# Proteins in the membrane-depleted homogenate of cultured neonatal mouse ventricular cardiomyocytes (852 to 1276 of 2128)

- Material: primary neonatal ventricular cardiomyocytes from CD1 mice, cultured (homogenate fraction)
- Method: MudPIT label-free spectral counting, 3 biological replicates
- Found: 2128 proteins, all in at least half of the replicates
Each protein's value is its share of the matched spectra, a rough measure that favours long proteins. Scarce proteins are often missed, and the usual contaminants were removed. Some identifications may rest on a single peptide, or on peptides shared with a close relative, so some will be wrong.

{"gene": "Gnb1", "amount (ppm)": 130}
{"gene": "Rpl32", "amount (ppm)": 130}
{"gene": "Tsnax", "amount (ppm)": 130}
{"gene": "Lypla2", "amount (ppm)": 130}
{"gene": "Rpl35a", "amount (ppm)": 130}
{"gene": "Akr7a2", "amount (ppm)": 130}
{"gene": "Usp4", "amount (ppm)": 130}
{"gene": "Myl12b", "amount (ppm)": 130}
{"gene": "Ubqln2", "amount (ppm)": 130}
{"gene": "Camk1", "amount (ppm)": 130}
{"gene": "Ipo9", "amount (ppm)": 130}
{"gene": "Erp44", "amount (ppm)": 130}
{"gene": "Uap1", "amount (ppm)": 130}
{"gene": "Ppp2r5a", "amount (ppm)": 130}
{"gene": "Ate1", "amount (ppm)": 130}
{"gene": "Acot7", "amount (ppm)": 130}
{"gene": "Cyfip1", "amount (ppm)": 130}
{"gene": "Nit1", "amount (ppm)": 130}
{"gene": "Afg2a", "amount (ppm)": 130}
{"gene": "Copg2", "amount (ppm)": 130}
{"gene": "Rab3gap1", "amount (ppm)": 130}
{"gene": "Ube2o", "amount (ppm)": 120}
{"gene": "Capn1", "amount (ppm)": 120}
{"gene": "Acadm", "amount (ppm)": 120}
{"gene": "Ppp2r2a", "amount (ppm)": 120}
{"gene": "Sms", "amount (ppm)": 120}
{"gene": "Crkl", "amount (ppm)": 120}
{"gene": "Cope", "amount (ppm)": 120}
{"gene": "Aak1", "amount (ppm)": 120}
{"gene": "Thop1", "amount (ppm)": 120}
{"gene": "Nek7", "amount (ppm)": 120}
{"gene": "Gmppa", "amount (ppm)": 120}
{"gene": "Rab1b", "amount (ppm)": 120}
{"gene": "Snx12", "amount (ppm)": 120}
{"gene": "Atp6v1h", "amount (ppm)": 120}
{"gene": "Dnaja1", "amount (ppm)": 120}
{"gene": "Eif2b4", "amount (ppm)": 120}
{"gene": "H2bc7", "amount (ppm)": 120}
{"gene": "Npm1", "amount (ppm)": 120}
{"gene": "Pdxdc1", "amount (ppm)": 120}
{"gene": "Parva", "amount (ppm)": 120}
{"gene": "Gfpt2", "amount (ppm)": 120}
{"gene": "Ube2d3", "amount (ppm)": 120}
{"gene": "Rps20", "amount (ppm)": 120}
{"gene": "Banf1", "amount (ppm)": 120}
{"gene": "Vps29", "amount (ppm)": 120}
{"gene": "Nucb1", "amount (ppm)": 120}
{"gene": "Ddx39b", "amount (ppm)": 120}
{"gene": "Ubxn1", "amount (ppm)": 110}
{"gene": "Col1a2", "amount (ppm)": 110}
{"gene": "Dynll2", "amount (ppm)": 110}
{"gene": "Eml1", "amount (ppm)": 110}
{"gene": "Cpped1", "amount (ppm)": 110}
{"gene": "Uqcrc2", "amount (ppm)": 110}
{"gene": "Psap", "amount (ppm)": 110}
{"gene": "Dynll1", "amount (ppm)": 110}
{"gene": "Nudc", "amount (ppm)": 110}
{"gene": "Psmd9", "amount (ppm)": 110}
{"gene": "Msra", "amount (ppm)": 110}
{"gene": "Tbc1d4", "amount (ppm)": 110}
{"gene": "Sord", "amount (ppm)": 110}
{"gene": "Fkbp3", "amount (ppm)": 110}
{"gene": "Lzic", "amount (ppm)": 110}
{"gene": "Fblim1", "amount (ppm)": 110}
{"gene": "Impa1", "amount (ppm)": 110}
{"gene": "Ostf1", "amount (ppm)": 110}
{"gene": "Afdn", "amount (ppm)": 110}
{"gene": "Ewsr1", "amount (ppm)": 110}
{"gene": "Gnb2", "amount (ppm)": 110}
{"gene": "Hdgf", "amount (ppm)": 110}
{"gene": "Nol3", "amount (ppm)": 110}
{"gene": "H1-2", "amount (ppm)": 110}
{"gene": "Rpl18", "amount (ppm)": 110}
{"gene": "Pafah1b3", "amount (ppm)": 110}
{"gene": "Tmod1", "amount (ppm)": 110}
{"gene": "Vdac3", "amount (ppm)": 110}
{"gene": "Pex19", "amount (ppm)": 110}
{"gene": "Ppp2r5c", "amount (ppm)": 110}
{"gene": "Ipo11", "amount (ppm)": 110}
{"gene": "Myg1", "amount (ppm)": 110}
{"gene": "Enah", "amount (ppm)": 110}
{"gene": "Tbcb", "amount (ppm)": 110}
{"gene": "Scrn2", "amount (ppm)": 110}
{"gene": "Tkfc", "amount (ppm)": 110}
{"gene": "Naa50", "amount (ppm)": 110}
{"gene": "Dctn4", "amount (ppm)": 110}
{"gene": "Pgm3", "amount (ppm)": 110}
{"gene": "Eif2a", "amount (ppm)": 110}
{"gene": "Rpn1", "amount (ppm)": 110}
{"gene": "Myl9", "amount (ppm)": 110}
{"gene": "Snx2", "amount (ppm)": 110}
{"gene": "Macrod1", "amount (ppm)": 110}
{"gene": "Naxd", "amount (ppm)": 110}
{"gene": "Aldh16a1", "amount (ppm)": 110}
{"gene": "Luzp1", "amount (ppm)": 110}
{"gene": "Dcps", "amount (ppm)": 110}
{"gene": "Ppp1r13l", "amount (ppm)": 110}
{"gene": "Vps26a", "amount (ppm)": 110}
{"gene": "Nt5c2", "amount (ppm)": 110}
{"gene": "Prpsap2", "amount (ppm)": 110}
{"gene": "Oxct1", "amount (ppm)": 110}
{"gene": "Sh3gl1", "amount (ppm)": 110}
{"gene": "Swap70", "amount (ppm)": 110}
{"gene": "Rcn3", "amount (ppm)": 110}
{"gene": "Septin5", "amount (ppm)": 110}
{"gene": "Uqcrc1", "amount (ppm)": 110}
{"gene": "Twf1", "amount (ppm)": 110}
{"gene": "Glud1", "amount (ppm)": 110}
{"gene": "Mapk14", "amount (ppm)": 110}
{"gene": "Acadvl", "amount (ppm)": 110}
{"gene": "Gpx7", "amount (ppm)": 110}
{"gene": "Yap1", "amount (ppm)": 110}
{"gene": "Ube2m", "amount (ppm)": 110}
{"gene": "Lrrc47", "amount (ppm)": 110}
{"gene": "Gnpda2", "amount (ppm)": 110}
{"gene": "Cycs", "amount (ppm)": 110}
{"gene": "Ppp3ca", "amount (ppm)": 110}
{"gene": "Rab2a", "amount (ppm)": 110}
{"gene": "Prmt5", "amount (ppm)": 110}
{"gene": "Csrp2", "amount (ppm)": 110}
{"gene": "Dnaja4", "amount (ppm)": 110}
{"gene": "Gnpda1", "amount (ppm)": 110}
{"gene": "Dynlrb1", "amount (ppm)": 110}
{"gene": "Umps", "amount (ppm)": 110}
{"gene": "Snx6", "amount (ppm)": 110}
{"gene": "Akr1e2", "amount (ppm)": 110}
{"gene": "Mtor", "amount (ppm)": 110}
{"gene": "Cdc37", "amount (ppm)": 110}
{"gene": "Pcmt1", "amount (ppm)": 110}
{"gene": "Ube3a", "amount (ppm)": 110}
{"gene": "Pitpnb", "amount (ppm)": 110}
{"gene": "Ubqln4", "amount (ppm)": 110}
{"gene": "Cops6", "amount (ppm)": 110}
{"gene": "Psmg1", "amount (ppm)": 110}
{"gene": "Myo18a", "amount (ppm)": 110}
{"gene": "Skp1", "amount (ppm)": 110}
{"gene": "Rpl13a", "amount (ppm)": 110}
{"gene": "Pdcd5", "amount (ppm)": 110}
{"gene": "Arhgef17", "amount (ppm)": 110}
{"gene": "Ppme1", "amount (ppm)": 110}
{"gene": "Nppa", "amount (ppm)": 110}
{"gene": "Xpo7", "amount (ppm)": 110}
{"gene": "Ankrd1", "amount (ppm)": 100}
{"gene": "Cops8", "amount (ppm)": 100}
{"gene": "Nudcd3", "amount (ppm)": 100}
{"gene": "Nfkb1", "amount (ppm)": 100}
{"gene": "Eif2b1", "amount (ppm)": 100}
{"gene": "Sgta", "amount (ppm)": 100}
{"gene": "Rpl23a", "amount (ppm)": 100}
{"gene": "Vapa", "amount (ppm)": 100}
{"gene": "Ckmt2", "amount (ppm)": 100}
{"gene": "Ssb", "amount (ppm)": 100}
{"gene": "Rcn2", "amount (ppm)": 100}
{"gene": "Cspg4", "amount (ppm)": 99}
{"gene": "Ddx6", "amount (ppm)": 99}
{"gene": "Prps2", "amount (ppm)": 99}
{"gene": "Txnl1", "amount (ppm)": 99}
{"gene": "Dld", "amount (ppm)": 99}
{"gene": "Kank2", "amount (ppm)": 99}
{"gene": "Pxn", "amount (ppm)": 99}
{"gene": "Igf2bp3", "amount (ppm)": 99}
{"gene": "Plcb3", "amount (ppm)": 99}
{"gene": "H1-4", "amount (ppm)": 99}
{"gene": "Psmb6", "amount (ppm)": 99}
{"gene": "Tpd52", "amount (ppm)": 98}
{"gene": "Hnrnpa2b1", "amount (ppm)": 98}
{"gene": "Asah1", "amount (ppm)": 98}
{"gene": "Edc4", "amount (ppm)": 98}
{"gene": "Sra1", "amount (ppm)": 98}
{"gene": "Ube2k", "amount (ppm)": 98}
{"gene": "Sh3bgr", "amount (ppm)": 98}
{"gene": "Rbm3", "amount (ppm)": 98}
{"gene": "Hnrnpf", "amount (ppm)": 98}
{"gene": "Cul4a", "amount (ppm)": 98}
{"gene": "Ddx19a", "amount (ppm)": 98}
{"gene": "Rpl38", "amount (ppm)": 98}
{"gene": "Phb2", "amount (ppm)": 98}
{"gene": "Myoz2", "amount (ppm)": 98}
{"gene": "Tnpo2", "amount (ppm)": 98}
{"gene": "Cul3", "amount (ppm)": 98}
{"gene": "Snx1", "amount (ppm)": 98}
{"gene": "Surf4", "amount (ppm)": 97}
{"gene": "Cluh", "amount (ppm)": 97}
{"gene": "Ago2", "amount (ppm)": 97}
{"gene": "Naprt", "amount (ppm)": 97}
{"gene": "Rpl36", "amount (ppm)": 97}
{"gene": "Phpt1", "amount (ppm)": 97}
{"gene": "Ciapin1", "amount (ppm)": 97}
{"gene": "Dhx15", "amount (ppm)": 97}
{"gene": "Akt1", "amount (ppm)": 97}
{"gene": "Acbd3", "amount (ppm)": 97}
{"gene": "Ranbp1", "amount (ppm)": 92}
{"gene": "Hspg2", "amount (ppm)": 92}
{"gene": "Nedd4l", "amount (ppm)": 92}
{"gene": "Dync1li2", "amount (ppm)": 92}
{"gene": "Aldh7a1", "amount (ppm)": 92}
{"gene": "Col1a1", "amount (ppm)": 92}
{"gene": "Arl1", "amount (ppm)": 92}
{"gene": "Nsfl1c", "amount (ppm)": 92}
{"gene": "Eif4e", "amount (ppm)": 91}
{"gene": "Gnai2", "amount (ppm)": 91}
{"gene": "Nnt", "amount (ppm)": 91}
{"gene": "Impact", "amount (ppm)": 91}
{"gene": "Tom1", "amount (ppm)": 91}
{"gene": "Rpl36a", "amount (ppm)": 91}
{"gene": "Rrbp1", "amount (ppm)": 91}
{"gene": "Pfdn5", "amount (ppm)": 91}
{"gene": "Anp32b", "amount (ppm)": 91}
{"gene": "Tmod3", "amount (ppm)": 91}
{"gene": "Snx4", "amount (ppm)": 91}
{"gene": "Renbp", "amount (ppm)": 91}
{"gene": "Dynlt3", "amount (ppm)": 91}
{"gene": "Cox5a", "amount (ppm)": 91}
{"gene": "Rrad", "amount (ppm)": 91}
{"gene": "Appl1", "amount (ppm)": 91}
{"gene": "Rela", "amount (ppm)": 91}
{"gene": "Ube2z", "amount (ppm)": 91}
{"gene": "Papss1", "amount (ppm)": 91}
{"gene": "Prrc2a", "amount (ppm)": 91}
{"gene": "Guk1", "amount (ppm)": 91}
{"gene": "Metap1", "amount (ppm)": 91}
{"gene": "Psat1", "amount (ppm)": 91}
{"gene": "Chordc1", "amount (ppm)": 91}
{"gene": "Rragc", "amount (ppm)": 91}
{"gene": "Ppp6r1", "amount (ppm)": 91}
{"gene": "Ctsz", "amount (ppm)": 91}
{"gene": "Ppp1r2", "amount (ppm)": 91}
{"gene": "Ctps2", "amount (ppm)": 91}
{"gene": "P3h1", "amount (ppm)": 91}
{"gene": "Plod1", "amount (ppm)": 91}
{"gene": "Lcp1", "amount (ppm)": 90}
{"gene": "Heatr5a", "amount (ppm)": 90}
{"gene": "Anp32e", "amount (ppm)": 90}
{"gene": "Immt", "amount (ppm)": 90}
{"gene": "Ppp6c", "amount (ppm)": 90}
{"gene": "Nqo2", "amount (ppm)": 90}
{"gene": "Tmed10", "amount (ppm)": 90}
{"gene": "Dbn1", "amount (ppm)": 90}
{"gene": "Ddx5", "amount (ppm)": 90}
{"gene": "Fkbp2", "amount (ppm)": 90}
{"gene": "Eppk1", "amount (ppm)": 89}
{"gene": "Cda", "amount (ppm)": 89}
{"gene": "Ampd3", "amount (ppm)": 89}
{"gene": "Gpd1", "amount (ppm)": 89}
{"gene": "Inf2", "amount (ppm)": 89}
{"gene": "Bola2", "amount (ppm)": 84}
{"gene": "Ppm1f", "amount (ppm)": 84}
{"gene": "Eif5", "amount (ppm)": 84}
{"gene": "Mprip", "amount (ppm)": 84}
{"gene": "Urod", "amount (ppm)": 84}
{"gene": "Elavl1", "amount (ppm)": 84}
{"gene": "Oxsr1", "amount (ppm)": 84}
{"gene": "Fnta", "amount (ppm)": 84}
{"gene": "Trap1", "amount (ppm)": 84}
{"gene": "H4c1", "amount (ppm)": 84}
{"gene": "Tmem43", "amount (ppm)": 84}
{"gene": "Nrbp1", "amount (ppm)": 84}
{"gene": "Mat2b", "amount (ppm)": 84}
{"gene": "Prdx3", "amount (ppm)": 84}
{"gene": "Fadd", "amount (ppm)": 84}
{"gene": "Wdr77", "amount (ppm)": 84}
{"gene": "Pgrmc1", "amount (ppm)": 83}
{"gene": "Ppp3cb", "amount (ppm)": 83}
{"gene": "Eif4b", "amount (ppm)": 83}
{"gene": "Snx3", "amount (ppm)": 83}
{"gene": "Nfkb2", "amount (ppm)": 83}
{"gene": "Gstm5", "amount (ppm)": 83}
{"gene": "Pdlim7", "amount (ppm)": 83}
{"gene": "Etfb", "amount (ppm)": 83}
{"gene": "Rab35", "amount (ppm)": 83}
{"gene": "Acy1", "amount (ppm)": 83}
{"gene": "Sec23ip", "amount (ppm)": 83}
{"gene": "Dglucy", "amount (ppm)": 83}
{"gene": "Pdxk", "amount (ppm)": 83}
{"gene": "Cavin2", "amount (ppm)": 83}
{"gene": "Fus", "amount (ppm)": 83}
{"gene": "Napa", "amount (ppm)": 83}
{"gene": "Tjp1", "amount (ppm)": 83}
{"gene": "Lypla1", "amount (ppm)": 83}
{"gene": "Igf2bp2", "amount (ppm)": 83}
{"gene": "Tatdn1", "amount (ppm)": 83}
{"gene": "Msi2", "amount (ppm)": 83}
{"gene": "Slc12a4", "amount (ppm)": 83}
{"gene": "Stk24", "amount (ppm)": 83}
{"gene": "Idh3a", "amount (ppm)": 83}
{"gene": "Ciao1", "amount (ppm)": 83}
{"gene": "Arhgdib", "amount (ppm)": 83}
{"gene": "Htra1", "amount (ppm)": 83}
{"gene": "Ap3d1", "amount (ppm)": 83}
{"gene": "Plekha2", "amount (ppm)": 83}
{"gene": "Nif3l1", "amount (ppm)": 83}
{"gene": "Srp54", "amount (ppm)": 83}
{"gene": "Ahcyl1", "amount (ppm)": 83}
{"gene": "Hnrnph1", "amount (ppm)": 83}
{"gene": "Ap2m1", "amount (ppm)": 83}
{"gene": "Map2k3", "amount (ppm)": 83}
{"gene": "Wnk1", "amount (ppm)": 82}
{"gene": "Hexa", "amount (ppm)": 82}
{"gene": "Myom1", "amount (ppm)": 82}
{"gene": "Washc5", "amount (ppm)": 82}
{"gene": "Cat", "amount (ppm)": 82}
{"gene": "Cmbl", "amount (ppm)": 82}
{"gene": "Arhgef12", "amount (ppm)": 82}
{"gene": "Sar1a", "amount (ppm)": 82}
{"gene": "Set", "amount (ppm)": 77}
{"gene": "Rab7a", "amount (ppm)": 77}
{"gene": "Ndufs1", "amount (ppm)": 77}
{"gene": "Stk39", "amount (ppm)": 76}
{"gene": "Cd81", "amount (ppm)": 76}
{"gene": "Hmbs", "amount (ppm)": 76}
{"gene": "Ndufa8", "amount (ppm)": 76}
{"gene": "Pdhb", "amount (ppm)": 76}
{"gene": "Rab5a", "amount (ppm)": 76}
{"gene": "Serpina3g", "amount (ppm)": 76}
{"gene": "Naa10", "amount (ppm)": 76}
{"gene": "Map6", "amount (ppm)": 76}
{"gene": "Slk", "amount (ppm)": 76}
{"gene": "Capg", "amount (ppm)": 76}
{"gene": "Hnrnpu", "amount (ppm)": 76}
{"gene": "Hook3", "amount (ppm)": 76}
{"gene": "Rab3gap2", "amount (ppm)": 76}
{"gene": "Tbc1d17", "amount (ppm)": 76}
{"gene": "Cstb", "amount (ppm)": 76}
{"gene": "Mark3", "amount (ppm)": 76}
{"gene": "Ubr3", "amount (ppm)": 76}
{"gene": "Tjp2", "amount (ppm)": 76}
{"gene": "Ubfd1", "amount (ppm)": 76}
{"gene": "Cul5", "amount (ppm)": 76}
{"gene": "Txlnb", "amount (ppm)": 76}
{"gene": "Septin6", "amount (ppm)": 76}
{"gene": "Vps36", "amount (ppm)": 76}
{"gene": "Nampt", "amount (ppm)": 76}
{"gene": "Psmd8", "amount (ppm)": 75}
{"gene": "Erp29", "amount (ppm)": 75}
{"gene": "Mtco2", "amount (ppm)": 75}
{"gene": "Hagh", "amount (ppm)": 75}
{"gene": "Niban1", "amount (ppm)": 75}
{"gene": "Isoc1", "amount (ppm)": 75}
{"gene": "Sdhb", "amount (ppm)": 75}
{"gene": "Rbbp7", "amount (ppm)": 75}
{"gene": "Dock7", "amount (ppm)": 75}
{"gene": "Tiprl", "amount (ppm)": 75}
{"gene": "Macf1", "amount (ppm)": 75}
{"gene": "Lclat1", "amount (ppm)": 75}
{"gene": "Igf2r", "amount (ppm)": 75}
{"gene": "Skic8", "amount (ppm)": 75}
{"gene": "Actl6a", "amount (ppm)": 75}
{"gene": "Sorbs1", "amount (ppm)": 75}
{"gene": "Bles03", "amount (ppm)": 75}
{"gene": "Rpl31", "amount (ppm)": 75}
{"gene": "Cog7", "amount (ppm)": 75}
{"gene": "Fkbp9", "amount (ppm)": 75}
{"gene": "Git1", "amount (ppm)": 75}
{"gene": "Oga", "amount (ppm)": 75}
{"gene": "Cul1", "amount (ppm)": 75}
{"gene": "Hip1", "amount (ppm)": 74}
{"gene": "Snf8", "amount (ppm)": 74}
{"gene": "Hgs", "amount (ppm)": 74}
{"gene": "Eif3j2", "amount (ppm)": 74}
{"gene": "Fxr2", "amount (ppm)": 74}
{"gene": "Itgav", "amount (ppm)": 70}
{"gene": "Eif4h", "amount (ppm)": 69}
{"gene": "Ehbp1l1", "amount (ppm)": 69}
{"gene": "Uchl5", "amount (ppm)": 69}
{"gene": "Caprin1", "amount (ppm)": 69}
{"gene": "Tbc1d15", "amount (ppm)": 69}
{"gene": "Tnni1", "amount (ppm)": 68}
{"gene": "Gsk3b", "amount (ppm)": 68}
{"gene": "Vps26b", "amount (ppm)": 68}
{"gene": "Rab12", "amount (ppm)": 68}
{"gene": "Mylk", "amount (ppm)": 68}
{"gene": "Ube4b", "amount (ppm)": 68}
{"gene": "Qki", "amount (ppm)": 68}
{"gene": "Ppt1", "amount (ppm)": 68}
{"gene": "Inpp1", "amount (ppm)": 68}
{"gene": "Nt5c3b", "amount (ppm)": 68}
{"gene": "Ykt6", "amount (ppm)": 68}
{"gene": "Emilin1", "amount (ppm)": 68}
{"gene": "Igfbp7", "amount (ppm)": 68}
{"gene": "Snx18", "amount (ppm)": 68}
{"gene": "Ncdn", "amount (ppm)": 68}
{"gene": "Clint1", "amount (ppm)": 68}
{"gene": "Rabgap1", "amount (ppm)": 68}
{"gene": "Pdxp", "amount (ppm)": 68}
{"gene": "Arl6ip5", "amount (ppm)": 68}
{"gene": "Llgl1", "amount (ppm)": 68}
{"gene": "Hsd17b10", "amount (ppm)": 68}
{"gene": "Eftud2", "amount (ppm)": 68}
{"gene": "Glul", "amount (ppm)": 68}
{"gene": "Gclm", "amount (ppm)": 68}
{"gene": "Rigi", "amount (ppm)": 68}
{"gene": "Hnrnpab", "amount (ppm)": 68}
{"gene": "Ank2", "amount (ppm)": 68}
{"gene": "Nono", "amount (ppm)": 68}
{"gene": "Dtd2", "amount (ppm)": 68}
{"gene": "Nek9", "amount (ppm)": 68}
{"gene": "Rcn1", "amount (ppm)": 68}
{"gene": "Cnot1", "amount (ppm)": 68}
{"gene": "Nipsnap2", "amount (ppm)": 68}
{"gene": "Ogfr", "amount (ppm)": 68}
{"gene": "Ppp1r14b", "amount (ppm)": 68}
{"gene": "Idi1", "amount (ppm)": 68}
{"gene": "Clu", "amount (ppm)": 68}
{"gene": "Prrc2c", "amount (ppm)": 68}
{"gene": "Ubap2l", "amount (ppm)": 68}
{"gene": "Mri1", "amount (ppm)": 68}
{"gene": "Pgm2", "amount (ppm)": 68}
{"gene": "Mlip", "amount (ppm)": 68}
{"gene": "Ampd2", "amount (ppm)": 68}
{"gene": "Bag1", "amount (ppm)": 68}
{"gene": "Kcmf1", "amount (ppm)": 68}
{"gene": "Atxn2l", "amount (ppm)": 68}
{"gene": "Eci1", "amount (ppm)": 68}
{"gene": "Smap1", "amount (ppm)": 68}
{"gene": "Srgap2", "amount (ppm)": 68}
{"gene": "Pip4k2c", "amount (ppm)": 68}
{"gene": "Ppp6r2", "amount (ppm)": 68}
{"gene": "Drg2", "amount (ppm)": 68}
{"gene": "Fth1", "amount (ppm)": 68}
{"gene": "Lamtor1", "amount (ppm)": 68}
{"gene": "Lrpap1", "amount (ppm)": 68}
{"gene": "Cox4i1", "amount (ppm)": 68}
{"gene": "Nexn", "amount (ppm)": 68}
{"gene": "Rbm39", "amount (ppm)": 68}
{"gene": "Hk3", "amount (ppm)": 67}